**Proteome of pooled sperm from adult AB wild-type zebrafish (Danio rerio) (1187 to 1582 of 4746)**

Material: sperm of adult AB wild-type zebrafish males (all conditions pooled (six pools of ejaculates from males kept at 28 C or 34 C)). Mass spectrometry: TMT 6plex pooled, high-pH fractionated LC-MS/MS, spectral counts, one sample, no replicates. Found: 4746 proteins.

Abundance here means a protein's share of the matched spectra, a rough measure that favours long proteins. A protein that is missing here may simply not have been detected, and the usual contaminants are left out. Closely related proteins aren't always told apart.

gene name,name,amount (%)
cratb,Carnitine O-acetyltransferase b,0.021
znf185,Zgc:152778,0.021
xpo7,Exportin-7 isoform X1,0.021
rpl12,Large ribosomal subunit protein uL11,0.021
sec22ba,Vesicle-trafficking protein SEC22b-A,0.021
ist1,IST1 homolog,0.021
cars1,"Cysteine--tRNA ligase, cytoplasmic",0.021
vac14,Protein VAC14 homolog,0.021
mindy3,Ubiquitin carboxyl-terminal hydrolase MINDY-3,0.021
zgc:114188,Small ribosomal subunit protein eS17,0.021
ywhah,14-3-3 protein eta,0.021
selenoh,Selenoprotein H,0.021
rnf213a,E3 ubiquitin-protein ligase rnf213-alpha,0.021
mov10a,RNA helicase,0.021
smc4,Structural maintenance of chromosomes protein,0.021
plxnb2a.1,Plexin B2,0.021
si:ch73-368j24.1,Histone H4,0.021
ndufa7,NADH dehydrogenase [ubiquinone] 1 alpha subcomplex subunit 7,0.021
rps24,40S ribosomal protein S24,0.021
fj33a08,Tubulin beta chain,0.021
glrx3,Glutaredoxin 3,0.021
hm13,Minor histocompatibility antigen H13 isoform X1,0.021
hmga1a,High mobility group protein HMG-I/HMG-Y,0.021
hdac10,Polyamine deacetylase HDAC10,0.021
nptx2a,Neuronal pentraxin 2a isoform X1,0.021
rfc4,Replication factor C subunit 4,0.021
bdh2,Dehydrogenase/reductase SDR family member 6,0.021
atp5pf,"ATP synthase-coupling factor 6, mitochondrial",0.021
catip,Ciliogenesis-associated TTC17-interacting protein,0.021
s100w,S100 calcium-binding protein W,0.021
ugdh,UDP-glucose 6-dehydrogenase,0.021
gsr,Glutathione reductase,0.021
psmd11b,26S proteasome non-ATPase regulatory subunit 11B,0.021
me1,Malic enzyme,0.02
pcyt1ba,choline-phosphate cytidylyltransferase,0.02
fabp4a,Fatty acid binding protein 11a,0.02
gpd1l,Glycerol-3-phosphate dehydrogenase 1-like protein,0.02
talpid3,Protein TALPID3,0.02
hectd1,E3 ubiquitin-protein ligase,0.02
si:ch73-55i23.1,Cytosolic phospholipase A2 gamma-like,0.02
mpi,Mannose-6-phosphate isomerase,0.02
anp32b,Acidic leucine-rich nuclear phosphoprotein 32 family member,0.02
zgc:56235,Voltage-dependent anion-selective channel protein 3,0.02
kntc1,Kinetochore-associated protein 1 isoform X1,0.02
pklr,Pyruvate kinase,0.02
LOC100537938,Coronin,0.02
wdr93,WD repeat-containing protein 93 isoform X1,0.02
ehd1a,EH-domain containing 1a isoform X1,0.02
ndufa6,NADH dehydrogenase [ubiquinone] 1 alpha subcomplex subunit 6,0.02
stt3a,Dolichyl-diphosphooligosaccharide--protein glycosyltransferase subunit STT3A,0.02
aldh6a1,methylmalonate-semialdehyde dehydrogenase (CoA acylating),0.02
gmds,"GDP-mannose 4,6-dehydratase",0.02
myo1eb,Osteoclast-stimulating factor 1,0.02
glyctk,Glycerate kinase,0.02
ptpa,Serine/threonine-protein phosphatase 2A activator,0.02
sms,Spermine synthase,0.02
rnaseh2a,Ribonuclease,0.02
rpl5b,Ribosomal protein L5,0.02
afmid,Kynurenine formamidase,0.02
pdhx,Dihydrolipoamide acetyltransferase component of pyruvate dehydrogenase complex,0.02
cdh1,Cadherin-1,0.02
cyp2p10,"Cytochrome P450, family 2, subfamily J, polypeptide 21",0.02
dbt,Dihydrolipoamide acetyltransferase component of pyruvate dehydrogenase complex,0.02
rab14l,Ras-related protein Rab-14,0.02
ppp3cca,Serine/threonine-protein phosphatase,0.02
LOC100007703,Uncharacterized protein LOC100007703 precursor,0.02
cep76,Centrosomal protein of 76 kDa,0.02
asns,Asparagine synthetase [glutamine-hydrolyzing],0.02
qng1,Queuosine 5'-phosphate N-glycosylase/hydrolase,0.02
manf,Mesencephalic astrocyte-derived neurotrophic factor precursor,0.02
ap2b1,AP complex subunit beta,0.02
sumo1,Small ubiquitin-related modifier 1,0.02
srsf2b,Serine/arginine-rich splicing factor 2,0.02
eef1da,Elongation factor 1-delta,0.02
arf6b,ADP-ribosylation factor 6,0.02
asb6,Ankyrin repeat and SOCS box protein 6 isoform X1,0.02
hmgb1a,High mobility group box 1a,0.02
eif2a,Eukaryotic translation initiation factor 2A,0.02
cela1.6,pancreatic elastase,0.02
clta,Clathrin light chain,0.02
hsd3b7,3 beta-hydroxysteroid dehydrogenase type 7 isoform X1,0.02
eml2,Echinoderm microtubule-associated protein-like 2,0.02
tut1,Speckle targeted PIP5K1A-regulated poly(A) polymerase,0.02
smc1al,Structural maintenance of chromosomes protein,0.02
icn,Protein S100,0.02
gpx1b,Glutathione peroxidase,0.019
ehhadh,Peroxisomal bifunctional enzyme,0.019
atp5f1d,ATP synthase F1 subunit delta,0.019
tulp3,Tubby-like protein,0.019
sec23ip,SEC23-interacting protein,0.019
spata6l,Spermatogenesis associated 6-like protein,0.019
gna13b,"Guanine nucleotide binding protein (G protein), alpha 13b",0.019
rab2a,Ras-related protein Rab-2A,0.019
cst14b.1,"Cystatin 14b, tandem duplicate 1",0.019
sept8b,Septin-8-B,0.019
gstm.3,glutathione transferase,0.019
tpd52l2b,Tumor protein D54 isoform X1,0.019
smx5,U6 snRNA-associated Sm-like protein LSm2,0.019
rps18,Small ribosomal subunit protein uS13,0.019
hnrpkl,Heterogeneous nuclear ribonucleoprotein K,0.019
dhrs13l1,Dehydrogenase/reductase (SDR family) member 13-like 1,0.019
sgta,Small glutamine-rich tetratricopeptide repeat co-chaperone alpha,0.019
atp2a2b,Calcium-transporting ATPase,0.019
dhrs12,Dehydrogenase/reductase SDR family member 12,0.019
itgb1b.2,Integrin beta,0.019
polb,DNA polymerase beta,0.019
eif3d,Eukaryotic translation initiation factor 3 subunit D,0.019
gclc,Glutamate--cysteine ligase,0.019
dnajc11a,"DnaJ (Hsp40) homolog, subfamily C, member 11",0.019
tjp1a,Tight junction protein ZO-1 isoform X1,0.019
ofd1,Centriole and centriolar satellite protein ofd1,0.019
impdh1b,Inosine-5'-monophosphate dehydrogenase 1b,0.019
acin1b,Apoptotic chromatin condensation inducer 1b,0.019
appl2,DCC-interacting protein 13-beta,0.019
oscp1b,Organic solute carrier partner 1b,0.019
ifi44g,Interferon-induced protein 44-like,0.019
lrrc45,Leucine-rich repeat-containing 45,0.019
pitpnb,Phosphatidylinositol transfer protein beta isoform,0.019
odf2b,Outer dense fiber protein 2,0.019
supv3l1,"ATP-dependent RNA helicase SUPV3L1, mitochondrial",0.019
eml3,EMAP-like 3,0.019
cth,Cystathionine gamma-lyase,0.019
uqcrq,Cytochrome b-c1 complex subunit 8,0.019
morn5,MORN repeat-containing protein 5,0.019
yod1,Ubiquitin thioesterase OTU1,0.019
c8b,Complement component C8 beta chain,0.019
poc5,Centrosomal protein POC5,0.019
txndc5,protein disulfide-isomerase,0.019
ppih,Peptidyl-prolyl cis-trans isomerase,0.019
htatip2,Oxidoreductase HTATIP2,0.019
rfc3,Replication factor C (Activator 1) 3,0.019
pepd,Xaa-Pro dipeptidase,0.019
rsph10b,Radial spoke head 10 homolog B,0.019
vamp3,Vesicle-associated membrane protein 3,0.019
sephs1,"Selenide, water dikinase 1",0.019
gnao1a,Guanine nucleotide-binding protein G(o) subunit alpha,0.019
serpinb1l1,Serpin B6,0.019
cmasb,N-acylneuraminate cytidylyltransferase B,0.019
si:ch211-264f5.6,Carcinoembryonic antigen-related cell adhesion molecule 5 isoform X1,0.019
ckmb,creatine kinase,0.019
arl3a,ADP-ribosylation factor-like protein 3,0.019
ccdc6a,Ccdc6a protein,0.019
gnmt,Glycine N-methyltransferase,0.019
cavin2b,Caveolae-associated protein 2b,0.019
styxl1,Serine/threonine/tyrosine interacting-like 1,0.019
cdk11b,Cell division protein kinase 11 isoform X1,0.019
lgals3b,Galectin,0.019
eeig2a,Family with sequence similarity 102 member Ba,0.019
cetn4,Caltractin,0.019
arcn1b,Coatomer subunit delta,0.019
cisd2,CDGSH iron-sulfur domain-containing protein 2,0.019
pgls,6-phosphogluconolactonase,0.019
nansb,N-acetylneuraminate-9-phosphate synthase,0.019
apoa4b.1,Apolipoprotein A-IV,0.019
sbf1,Myotubularin-related protein 5 isoform X1,0.018
si:ch211-140m22.7,ATP synthase peripheral stalk subunit F6,0.018
ahsg2,Alpha-2-HS-glycoprotein 2,0.018
fbp1a,"Fructose-1,6-bisphosphatase 1",0.018
ube3a,Ubiquitin-protein ligase E3A,0.018
pfkla,ATP-dependent 6-phosphofructokinase,0.018
stat6,Signal transducer and activator of transcription,0.018
pkp3a,Plakophilin 3a,0.018
nsfa,Vesicle-fusing ATPase,0.018
trmt5,tRNA (guanine(37)-N(1))-methyltransferase,0.018
hspbp1,Hsp70 binding protein,0.018
syncripl,"Synaptotagmin binding, cytoplasmic RNA interacting protein, like",0.018
pitpnaa,Phosphatidylinositol transfer protein alpha isoform,0.018
srp72,Signal recognition particle subunit SRP72,0.018
ncapd2,Condensin complex subunit 1,0.018
rpl7,Large ribosomal subunit protein uL30,0.018
rps10,Ribosomal protein S10,0.018
tbca,Tubulin-specific chaperone A,0.018
srsf11,Serine/arginine-rich splicing factor 11,0.018
ndufb4,NADH dehydrogenase [ubiquinone] 1 beta subcomplex subunit 4,0.018
rbbp9,Hydrolase RBBP9,0.018
psmb6,Proteasome subunit beta,0.018
dnah9l,"Dynein beta chain, ciliary",0.018
rpsa,Small ribosomal subunit protein uS2,0.018
kng1,Kininogen-1 isoform X1,0.018
LOC100006761,Hypothetical LOC100006761,0.018
rpl18a,Large ribosomal subunit protein eL20,0.018
eif3i,Eukaryotic translation initiation factor 3 subunit I,0.018
rps25,Small ribosomal subunit protein eS25,0.018
chia.3,chitinase,0.018
dnajb1b,DnaJ homolog subfamily B member 1,0.018
lman1,Protein ERGIC-53,0.018
chchd3a,MICOS complex subunit MIC19 isoform X1,0.018
ilf2,Interleukin enhancer-binding factor 2 homolog,0.018
dnal4b,Dynein light chain,0.018
hnrnpa0l,"Heterogeneous nuclear ribonucleoprotein A0,-like",0.018
prkar2aa,cAMP-dependent protein kinase type II-alpha regulatory subunit,0.018
nup214,Nuclear pore complex protein Nup214,0.018
map1sa,Electromotor neuron-associated protein 1,0.018
ctsd,Cathepsin D,0.018
ndufb10,NADH dehydrogenase [ubiquinone] 1 beta subcomplex subunit 10,0.018
ube2r2,Ubiquitin-conjugating enzyme E2 R2,0.018
vps13c,Vacuolar protein sorting-associated protein 13C isoform X1,0.018
rpl32,60S ribosomal protein L32,0.018
rhebl1,GTP-binding protein Rheb-like,0.018
emd,Emerin isoform X1,0.018
comtd1,Catechol O-methyltransferase domain-containing protein 1 precursor,0.018
psmd4b,26S proteasome non-ATPase regulatory subunit 4,0.018
rab5c,small monomeric GTPase,0.018
cul4b,Cullin-4B,0.018
acat2,acetyl-CoA C-acetyltransferase,0.018
apoc2,Apolipoprotein C-II,0.018
cds2,Phosphatidate cytidylyltransferase,0.018
ubxn4,UBX domain-containing protein 4,0.018
psmb2,Proteasome subunit beta,0.018
lrguk,Leucine-rich repeat and guanylate kinase domain-containing protein isoform X1,0.018
fech,Ferrochelatase,0.018
abhd16a,Bat5l protein,0.018
ifi44a1,Interferon-induced protein 44-like,0.018
gig2l,Gig2-like protein DreL,0.018
tor1,Torsin,0.018
cavin2a,Caveolae-associated protein 2a,0.018
npl,N-acetylneuraminate lyase,0.018
pdp2,Putative pyruvate dehydrogenase phosphatase isoenzyme 2,0.018
rps19,Small ribosomal subunit protein eS19,0.018
rps11,Small ribosomal subunit protein uS17,0.018
rpe,Ribulose-phosphate 3-epimerase,0.018
smek1,Serine/threonine-protein phosphatase 4 regulatory subunit 3,0.018
spa17,Zgc:153721,0.018
ank3b,Ankyrin-3 isoform X1,0.018
mre11a,Double-strand break repair protein,0.018
ftr83,"FinTRIM family, member 83",0.018
sh3d21,SH3 domain-containing protein 21 isoform X1,0.018
ankef1b,Ankyrin repeat and EF-hand domain-containing protein 1,0.018
coasy,Bifunctional coenzyme A synthase precursor,0.018
tekt2,Tektin,0.018
mycbp2,E3 ubiquitin-protein ligase MYCBP2,0.018
ddx23,RNA helicase,0.018
prkcdb,Protein kinase C delta type,0.018
tma7,Translation machinery-associated protein 7,0.018
LOC100001363,Uncharacterized protein LOC100001363,0.018
ca2,Carbonic anhydrase,0.018
eif2s1b,Eukaryotic translation initiation factor 2 subunit 1,0.018
eif6,Eukaryotic translation initiation factor 6,0.018
rps20,Small ribosomal subunit protein uS10,0.018
arl2,ADP-ribosylation factor-like protein 2,0.018
wu:fi32a11,Uncharacterized protein LOC550501 precursor,0.018
itpa,Inosine triphosphate pyrophosphatase,0.018
tnpo3,Transportin-3,0.018
lsm6,U6 snRNA-associated Sm-like protein LSm6 isoform X1,0.018
pdk3a,Protein-serine/threonine kinase,0.018
rpl34,Large ribosomal subunit protein eL34,0.018
gosr2,Golgi SNAP receptor complex member 2,0.018
si:dkey-276j7.1,Si:dkey-276j7.1,0.018
LOC100536119,"NAD-dependent protein deacylase sirtuin-5, mitochondrial",0.018
dguok,Deoxyguanosine kinase,0.018
alyref,THO complex subunit 4,0.018
abcc4,Cystic fibrosis transmembrane conductance regulator,0.018
rabggta,Geranylgeranyl transferase type-2 subunit alpha,0.018
hk2,Hexokinase-2,0.018
anxa2b,Annexin,0.018
eif2s3,Eukaryotic translation initiation factor 2 subunit 3,0.018
hscb,"Iron-sulfur cluster co-chaperone protein HscB, mitochondrial",0.018
coro1ca,Coronin-1C-A,0.018
itih3b.1,Inter-alpha (Globulin) inhibitor H3,0.018
nucb1,Nucleobindin-1,0.018
tjp3,Tight junction protein 3,0.018
si:ch211-166a6.5,Clustered mitochondria protein homolog,0.018
cfap299,Cilia- and flagella-associated protein 299,0.018
si:dkeyp-118h9.7,Sacsin,0.018
uba5,Ubiquitin-like modifier-activating enzyme 5,0.018
si:ch211-161h7.4,Calponin homology domain-containing protein DDB_G0272472-like isoform X1,0.018
fen1,Flap endonuclease 1,0.018
dnaja3b,"DnaJ (Hsp40) homolog, subfamily A, member 3B",0.018
vps13a,Vacuolar protein sorting-associated protein 13A isoform X1,0.018
krt18,"Keratin, type I cytoskeletal 18",0.018
pdlim5b,PDZ and LIM domain 5 isoform 2,0.018
map2k6,Dual specificity mitogen-activated protein kinase kinase 6,0.018
serpina1l,"Serine (Or cysteine) proteinase inhibitor, clade A (Alpha-1 antiproteinase, antitrypsin), member 1, like precursor",0.018
gss,Glutathione synthetase,0.018
dpp9,Dipeptidyl peptidase 9,0.018
fah,Fumarylacetoacetase,0.018
ugp2b,UTP--glucose-1-phosphate uridylyltransferase,0.018
zgc:101810,Actin-related protein 2,0.018
mdh1ab,Malate dehydrogenase,0.018
bcap29,Endoplasmic reticulum transmembrane protein,0.018
cryl1,L-gulonate 3-dehydrogenase,0.018
hnrnpul1l,Heterogeneous nuclear ribonucleoprotein U-like protein 1 isoform X1,0.018
fam151b,Family with sequence similarity 151 member B,0.018
lrba,Lipopolysaccharide-responsive and beige-like anchor protein isoform X1,0.018
dsg2.1,Desmoglein-2.1,0.018
parga,poly(ADP-ribose) glycohydrolase,0.018
fam135a,Protein FAM135A isoform X1,0.018
cc2d1b,Coiled-coil and C2 domain-containing 1B,0.018
abcb8,Mitochondrial potassium channel ATP-binding subunit,0.018
sec13,Protein SEC13 homolog,0.018
sbds,Ribosome maturation protein SBDS,0.018
wars,"Tryptophan--tRNA ligase, cytoplasmic",0.018
cdc37,Hsp90 co-chaperone Cdc37,0.018
scfd1,Novel vesicle-transport related protein,0.018
ech1,"Delta(3,5)-Delta(2,4)-dienoyl-CoA isomerase, mitochondrial",0.018
lrp2bp,LRP2-binding protein,0.017
hexb,Beta-hexosaminidase,0.017
ap3d1,AP-3 complex subunit delta-1 isoform X1,0.017
rad23aa,UV excision repair protein RAD23,0.017
stat1b,Signal transducer and activator of transcription,0.017
wu:fj19g03,lysozyme,0.017
sar1b,GTP-binding protein SAR1b,0.017
ndufa5,NADH dehydrogenase [ubiquinone] 1 alpha subcomplex subunit 5,0.017
rpl19,Large ribosomal subunit protein eL19,0.017
csk,Tyrosine-protein kinase,0.017
fnta,Protein farnesyltransferase/geranylgeranyltransferase type-1 subunit alpha,0.017
eif4a3,Eukaryotic initiation factor 4A-III,0.017
sri,Sorcin,0.017
cfap119,Coiled-coil domain-containing protein 189 isoform 1,0.017
fkbp8,peptidylprolyl isomerase,0.017
pgm3,Phosphoacetylglucosamine mutase,0.017
elmod2,ELMO domain-containing protein 2 isoform X1,0.017
crata,Carnitine O-acetyltransferase,0.017
meltf,Serotransferrin,0.017
dnajc2,DnaJ homolog subfamily C member 2,0.017
agt,Angiotensinogen,0.017
rgn,Regucalcin,0.017
zgc:77082,"4-hydroxy-2-oxoglutarate aldolase, mitochondrial",0.017
galk1,galactokinase,0.017
metap1,Methionine aminopeptidase 1,0.017
poglut1,Protein O-glucosyltransferase 1,0.017
snx6,Sorting nexin,0.017
trim107,E3 ubiquitin-protein ligase TRIM21-like,0.017
ctbp1,C-terminal binding protein 1 isoform X1,0.017
psmf1,Proteasome inhibitor PI31 subunit,0.017
atp1a3a,Sodium/potassium-transporting ATPase subunit alpha,0.017
stat1a,Signal transducer and activator of transcription,0.017
LOC101883092,Interferon-induced very large GTPase 1-like,0.017
ccdc77,Coiled-coil domain-containing 77,0.017
rps15,Small ribosomal subunit protein uS19,0.017
dync2i2,WD repeat domain 34,0.017
naa25,"N-alpha-acetyltransferase 25, NatB auxiliary subunit",0.017
qrsl1,"Glutamyl-tRNA(Gln) amidotransferase subunit A, mitochondrial",0.017
supt5h,Transcription elongation factor SPT5,0.017
nqo1,NAD(P)H dehydrogenase [quinone] 1 isoform 1,0.017
ccdc83,Coiled-coil domain-containing protein 83 isoform X1,0.017
npm1a,Nucleophosmin,0.017
cdc42l,Cell division control protein 42 homolog,0.017
cox7a2l,"Cytochrome c oxidase subunit 7A2-like, mitochondrial",0.017
gstal,glutathione transferase,0.017
stmn1b,Stathmin,0.017
crk,Adapter molecule crk,0.017
ahsa1b,"AHA1, activator of heat shock protein ATPase homolog 1, like",0.017
uchl1,Ubiquitin carboxyl-terminal hydrolase,0.017
s100v2,Protein S100-A14,0.017
sec22bb,Vesicle-trafficking protein SEC22b-B,0.017
flii,Protein flightless-1 homolog,0.017
lig3,DNA ligase,0.017
fbxo2,F-box only protein 2,0.017
cox5b2,Cytochrome c oxidase subunit 5B2,0.017
tm7sf2,Delta(14)-sterol reductase,0.017
tmem11,"Transmembrane protein 11, mitochondrial",0.017
cisd1,CDGSH iron sulfur domain 1,0.017
cplane1,Protein JBTS17 isoform X1,0.017
si:ch211-66i15.4,Protein pitchfork,0.017
nup160,Nuclear pore complex protein Nup160,0.017
ogdhl,oxoglutarate dehydrogenase (succinyl-transferring),0.017
uso1,General vesicular transport factor p115,0.017
thoc1,THO complex subunit 1,0.017
nipsnap2,Protein NipSnap homolog 2,0.017
uap1l1,UDP-N-acetylhexosamine pyrophosphorylase-like protein 1,0.017
clip1a,CAP-GLY domain-containing linker protein 1a,0.017
LOC100333021,Cohesin subunit SA,0.017
cep83,Centrosomal protein of 83 kDa,0.017
naa15b,"N(Alpha)-acetyltransferase 15, NatA auxiliary subunit b",0.017
actr1b,"Actin related protein 1, centractin",0.017
glod5,Glyoxalase domain-containing protein 5,0.017
bag1,BAG family molecular chaperone regulator 1,0.017
prps1a,Ribose-phosphate pyrophosphokinase 1,0.017
gnas,Guanine nucleotide-binding protein G(s) subunit alpha,0.016
eno1b,phosphopyruvate hydratase,0.016
gstp1.1,Glutathione S-transferase,0.016
lrrc51,Leucine-rich repeat-containing protein 51,0.016
LOC110438480,Deoxyuridine 5'-triphosphate nucleotidohydrolase,0.016
ppil1,Peptidyl-prolyl cis-trans isomerase,0.016
pdcd5,Programmed cell death 5,0.016
atp13a1,Endoplasmic reticulum transmembrane helix translocase,0.016
myo5b,Unconventional myosin-Vb isoform X2,0.016
nadk2,"NAD kinase 2, mitochondrial",0.016
cfap92,Uncharacterized protein CFAP92 isoform X1,0.016
mki67,Marker of proliferation Ki-67,0.016
nme4,Nucleoside diphosphate kinase,0.016
rpl31,Large ribosomal subunit protein eL31,0.016
srrm1,Serine/arginine repetitive matrix 1,0.016
LOC558816,Ferritin,0.016
phpt1,14 kDa phosphohistidine phosphatase,0.016
acp1,Low molecular weight phosphotyrosine protein phosphatase,0.016
sult1st1,Cytosolic sulfotransferase 1,0.016
cd2ap,CD2-associated protein,0.016
ptpn2b,Tyrosine-protein phosphatase non-receptor type,0.016
wdr77,Methylosome protein WDR77,0.016
cox5ba,"Cytochrome c oxidase subunit 5B, mitochondrial",0.016
hagh,"Hydroxyacylglutathione hydrolase, mitochondrial",0.016
rab22a,"RAB22A, member RAS oncogene family",0.016
atp6v1e1a,ATPase H+-transporting V1 subunit E1a,0.016
rca2.2,Complement receptor type 1,0.016